psmc6 – 26S protease regulatory subunit 10B, Xenopus tropicalis

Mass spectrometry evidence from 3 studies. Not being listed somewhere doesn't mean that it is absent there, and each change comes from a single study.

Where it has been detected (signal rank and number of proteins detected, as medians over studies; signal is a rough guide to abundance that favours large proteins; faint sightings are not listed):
embryo	no. 150 of 1900 (1 study)
toe tip	no. 420 of 2300 (1 study)
stratum corneum	no. 180 of 290 (1 study)
toe tip with claw	no. 480 of 2100 (1 study)
back skin	no. 760 of 2100 (1 study)

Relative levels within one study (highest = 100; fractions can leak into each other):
toe tip 100, toe tip with claw 82, back skin 43

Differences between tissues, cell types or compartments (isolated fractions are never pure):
Xenopus tropicalis; clawless outer toe tips vs back skin: 2.3x higher (n=3)
Xenopus tropicalis; clawed inner toe tips vs back skin: 1.9x higher (n=3)